# LPP (Lipoma-preferred partner homolog) in Gallus gallus [Q5F464]

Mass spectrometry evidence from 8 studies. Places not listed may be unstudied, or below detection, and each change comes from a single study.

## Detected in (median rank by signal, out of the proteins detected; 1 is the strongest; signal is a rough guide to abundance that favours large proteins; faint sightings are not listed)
- DF-1 cells	no. 200 of 2800 (1 study)
- DF-1 cells (Gallus gallus with Infectious bursal disease virus)	no. 270 of 2900 (1 study)
- bursa of Fabricius (Gallus gallus with Reticuloendotheliosis virus)	no. 420 of 5600 (1 study)
- embryonic fibroblasts	no. 360 of 2300 (1 study)
- chondrogenic micromass culture	no. 1000 of 5900 (1 study)
- midbrain	no. 1800 of 5800 (1 study)
- liver	no. 1800 of 5300 (1 study)
- DT40 cells	no. 2400 of 6100 (1 study)
- brain	no. 3600 of 6300 (1 study)

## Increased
- day 15 vs day 1 of chondrogenic culture [chondrogenic micromass cultures from chicken embryonic limb bud chondroprogenitor cells]: 2.6× (n=3)
- day 6 vs day 1 of chondrogenic culture [chondrogenic micromass cultures from chicken embryonic limb bud chondroprogenitor cells]: 2.2× (n=3)